**DMPE 18:0_18:1**

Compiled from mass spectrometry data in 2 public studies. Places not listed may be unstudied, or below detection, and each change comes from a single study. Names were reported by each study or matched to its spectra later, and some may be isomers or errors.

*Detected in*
- liver (Mus musculus) — 1 study
- liver tumor (Mus musculus) — 1 study

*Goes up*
- outer layer of 3D spheroid vs 2D monolayer — human HCT 116 colon carcinoma cells — 1.6-fold (n=4)